# Voltage-gated inwardly rectifying potassium channel KCNH2 (KCNH2) in Homo sapiens

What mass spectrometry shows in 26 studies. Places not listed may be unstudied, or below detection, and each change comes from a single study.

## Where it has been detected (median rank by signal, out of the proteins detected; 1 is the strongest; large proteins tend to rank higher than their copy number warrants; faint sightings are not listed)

- pancreatic cancer cells — no. 2000 of 6300 (1 study)
- iPSC-derived dopaminergic neurons — no. 4000 of 8800 (1 study)
- K562 cells — no. 4000 of 7700 (4 studies, 3200 to 4600)
- IMR-90 cells — no. 4500 of 8800 (1 study)
- HCT116 cells — no. 4800 of 8300 (1 study)
- COR-L24 cells — no. 4800 of 8500 (1 study)
- SK-N-BE(2) cells — no. 4600 of 7600 (1 study)
- MCF7 cells — no. 5000 of 8900 (1 study)
- SH-SY5Y cells — no. 5500 of 9400 (3 studies, 4500 to 6400)
- KCNR cells — no. 5900 of 8700 (1 study)

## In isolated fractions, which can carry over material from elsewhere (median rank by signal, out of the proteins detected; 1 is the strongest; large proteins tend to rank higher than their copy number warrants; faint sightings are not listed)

- SK-N-BE(2)-C cells, plasma membrane — no. 1200 of 4900 (1 study)

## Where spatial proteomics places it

- plasma membrane — iNeurons

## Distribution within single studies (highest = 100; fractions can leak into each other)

- fractions of MDA-MB-231 cells: motile vesicles 100, blebbisomes 67, large extracellular vesicles 54, small extracellular vesicles 6

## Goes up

- human KOLF2.1J iPSCs differentiated into neurons in culture; day 3 of neuronal differentiation vs undifferentiated iPSCs: 200x (n=5)
- human KOLF2.1J iPSCs differentiated into neurons in culture; day 7 of neuronal differentiation vs undifferentiated iPSCs: 510x (n=5)
- human KOLF2.1J iPSCs differentiated into neurons in culture; day 10 of neuronal differentiation vs undifferentiated iPSCs: 970x (n=5)
- human KOLF2.1J iPSCs differentiated into neurons in culture; day 14 of neuronal differentiation vs undifferentiated iPSCs: 1500x (n=5); this study has 2 more such comparisons
- lysosomes isolated by Lyso-IP from human K562 CRISPRi cells (total lysosomal extract); MYLIP knockdown vs non-targeting control: 1.9x (n=3)
- lysosomes isolated by Lyso-IP from human K562 CRISPRi cells (total lysosomal extract); ATP6V1E1 knockdown vs non-targeting control: 2.5x (n=3)

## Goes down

- FACS-sorted erythroid cells from in vitro differentiation of human CD34+ hematopoietic stem and progenitor cells; polychromatophilic stage vs late basophilic stage: 2.3x (n=4)
- human HMC3 microglial cells; narciclasine (24 h) vs DMSO: 2.4x (n=3)
- human HMC3 microglial cells; Torin2 (24 h) vs DMSO: 1.6x (n=3)
- human K562 leukemia cells; CDS2 knockout vs control sgRNA: 1.8x (n=4)
- human SH-SY5Y neuroblastoma cells; differentiated vs undifferentiated, wild type: quantified only in Undiff WT (n=3)

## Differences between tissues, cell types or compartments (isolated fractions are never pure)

- extracellular vesicles from human MDA-MB-231 breast cancer cells; MoVes vs small EVs: 18x higher (n=3)

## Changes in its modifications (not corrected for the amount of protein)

- S1029 phosphorylation (Q12809): human ML-1 cells; 10% serum (10 min) vs untreated: 3.3x lower (n=4)
- S1137 phosphorylation (Q12809): human MCF7 breast cancer cells; tamoxifen-resistant (TAMR) vs parental, both serum-starved and unstimulated: 7x lower (n=3)
- S320 phosphorylation (Q12809): human BL-2 Burkitt lymphoma cells; 30 min anti-IgM stimulation vs unstimulated, both with DMSO solvent: 1.4x lower (n=2)
- T895 phosphorylation (Q12809): human BL-2 Burkitt lymphoma cells; 30 min anti-IgM stimulation vs unstimulated, both with DMSO solvent: 1.5x higher (n=2)